**Rattus norvegicus UDP-glucose:glycoprotein glucosyltransferase 1 (Uggt1) [Q9JLA3]**

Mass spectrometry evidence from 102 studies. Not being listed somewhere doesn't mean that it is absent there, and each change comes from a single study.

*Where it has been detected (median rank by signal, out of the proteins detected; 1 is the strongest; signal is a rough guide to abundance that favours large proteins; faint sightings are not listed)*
- R28 cells; no. 50 of 4200 (1 study)
- RCS cells; no. 85 of 3400 (1 study)
- neurointermediate lobe of pituitary; no. 140 of 7400 (2 studies)
- prostate; no. 110 of 3900 (1 study)
- cardiomyocyte-neuron co-culture; no. 100 of 2500 (1 study)
- INS-1E cells; no. 230 of 6300 (2 studies, 49 to 410)
- INS-1 832/13 cells; no. 180 of 3200 (1 study)
- INS-1 cells; no. 290 of 5000 (1 study)
- cardiac fibroblasts; no. 230 of 2800 (1 study)
- thymus; no. 280 of 3800 (1 study)
- oligodendrocyte precursor cells; no. 370 of 3400 (1 study)
- submandibular gland; no. 450 of 4700 (1 study)
- primitive heart tube; no. 570 of 7100 (1 study)
- heart primordium; no. 600 of 7200 (1 study)
- cardiomyocytes; no. 450 of 3500 (4 studies, 240 to 1600)
- astrocytes; no. 380 of 2200 (2 studies, 270 to 500)
- NR8383 macrophages; no. 290 of 1300 (1 study)
- lateral septum; no. 520 of 3800 (1 study)
- ovary; no. 450 of 2400 (1 study)
- cortical neurons; no. 560 of 3300 (2 studies, 480 to 640)
- liver; no. 580 of 3000 (14 studies, middle half 470 to 770)
- colon; no. 450 of 1800 (1 study)
- cochlea; no. 480 of 2000 (1 study)
- left atrium; no. 850 of 5600 (1 study)
- C6 cells; no. 380 of 1100 (2 studies, 280 to 490)
- right atrium; no. 900 of 5700 (1 study)
- biotube graft; no. 490 of 1600 (1 study)
- NR8383 cells; no. 760 of 3700 (2 studies, 330 to 1200)
- cultured neuronal cells; no. 1000 of 6300 (1 study)
- glomerulus; no. 1100 of 6200 (1 study)
- primary hepatocytes; no. 640 of 2200 (1 study)
- frontal cortex; no. 1000 of 5800 (2 studies, 290 to 1800)
- heart left ventricle; no. 830 of 3300 (4 studies, 520 to 1900)
- medial amygdala; no. 990 of 4500 (1 study)
- lung; no. 1100 of 5100 (3 studies, 1000 to 1100)
- left ventricle; no. 1200 of 5400 (1 study)
- right ventricle; no. 1200 of 5300 (1 study)
- hippocampus; no. 1100 of 4600 (8 studies, middle half 890 to 1500)
- liver microtissues; no. 500 of 880 (1 study)
- heart ventricle; no. 780 of 2100 (1 study)
- bone marrow mesenchymal stromal cells; no. 1400 of 7300 (1 study)
- ependymal cells; no. 590 of 1100 (1 study)
- spinal cord; no. 1400 of 6200 (3 studies, 1300 to 3000)
- bronchoalveolar lavage fluid; no. 600 of 1100 (1 study)
- kidney tubules; no. 1400 of 5900 (1 study)
- spleen; no. 940 of 2600 (1 study)
- cerebellum molecular layer; no. 1300 of 5100 (1 study)
- cerebellar white matter; no. 1400 of 4900 (1 study)
- neocortex; no. 1100 of 3300 (1 study)
- plantaris muscle; no. 680 of 1100 (1 study)
- kidney; no. 1500 of 5100 (5 studies, 1300 to 1800)
- PC12 cells; no. 1300 of 3700 (2 studies, 1200 to 1300)
- atrial cardiomyocytes; no. 1400 of 4400 (1 study)
- skeletal muscle; no. 1300 of 3400 (1 study)
- cerebral cortex; no. 1600 of 3900 (1 study)
- testis; no. 1400 of 3000 (4 studies, 1400 to 1900)
- medial prefrontal cortex; no. 1700 of 4500 (1 study)
- brain; no. 1500 of 3300 (7 studies, 380 to 2000)
- heart; no. 1800 of 4400 (7 studies, 790 to 2400)
- Sertoli cells; no. 1800 of 4400 (1 study)
- nucleus accumbens; no. 2100 of 5900 (2 studies, 1400 to 2800)
- spermatids; no. 2100 of 4200 (1 study)
- trigeminal ganglion; no. 2300 of 4800 (1 study)
- spermatocytes; no. 2300 of 4300 (1 study)

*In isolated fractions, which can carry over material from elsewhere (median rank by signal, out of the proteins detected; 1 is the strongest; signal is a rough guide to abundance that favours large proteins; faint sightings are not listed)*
- cardiomyocytes, membranes and myofilaments; no. 24 of 1500 (1 study)
- INS-1E cells, membranes; no. 220 of 9300 (1 study)
- frontal cortex, synaptosomes; no. 210 of 6700 (1 study)
- cultured neurons, membranes; no. 130 of 2300 (1 study)
- L6 myoblasts, membranes; no. 360 of 6200 (1 study)
- right ventricle, mitochondria; no. 320 of 2500 (1 study)
- liver, microsomes; no. 530 of 5400 (1 study)
- prefrontal cortex, synaptosomes; no. 370 of 1800 (1 study)
- INS-1E cells, nucleus; no. 900 of 9300 (1 study)
- hippocampus, synaptoneurosomes; no. 600 of 3800 (1 study)
- hippocampus, synaptosomes; no. 620 of 2100 (1 study)

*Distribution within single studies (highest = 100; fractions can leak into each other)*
- liver 100, spleen 45, lung 36, testis 27, down to heart 15
- microvascular fragment spheroids 100, angiotumoroids 49, tumor cell spheroids 34
- fractions of INS-1E cells: membranes 100, whole 52, nucleus 32, cytoplasm 1

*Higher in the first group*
- pregnancy (day 18 of gestation) vs non-pregnant — liver of adult female Wistar rats — 1.5x (n=7)

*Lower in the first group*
- angiotumoroid (tumor cells plus microvascular fragments) vs microvascular fragment spheroid — angiotumoroids of primary rat breast tumor cells co-cultured with adipose-derived microvascular fragments in low-attachment culture vs spheroids of rat adipose-derived microvascular fragments grown in low-attachment culture — 2x (n=4)
- thapsigargin 200 nM (16 h) vs untreated — rat INS-1E insulinoma cells — 1.6x (n=2)
- thapsigargin 200 nM (24 h) vs untreated — rat INS-1E insulinoma cells — 1.7x (n=2)
- 7-day myotubes vs undifferentiated myoblasts — membrane-enriched fraction of rat L6 myoblast cell line differentiated into myotubes — 1.3x (n=3)

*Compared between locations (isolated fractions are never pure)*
- brain vs liver — Rattus norvegicus — 2.3x lower (n=3)
- cardiac fibroblasts vs cardiomyocytes — Rattus norvegicus — 1.5x higher (n=3)
- defect callus with scaffold vs contralateral bone, diabetic rats, 21 days — femoral bone tissue of rats — 1.5x lower (n=4)
- cytoplasm vs total lysate — Rattus norvegicus INS-1E cells — 37x lower (n=3)
- membrane fraction vs total lysate — Rattus norvegicus INS-1E cells — 1.6x higher (n=3)
- nucleus vs total lysate — Rattus norvegicus INS-1E cells — 1.7x lower (n=3)
- kidney vs liver — Rattus norvegicus — 2.1x lower (n=3)
- liver vs brain — Rattus norvegicus — 3.5x higher (n=8, technical repeats)
- skeletal muscle vs liver, both fresh frozen — Rattus norvegicus — 4.8x lower (n=4)
- testis vs liver, both fresh frozen — Rattus norvegicus — 2.8x lower (n=4)
- testis vs liver — Rattus norvegicus — 1.7x lower (n=3)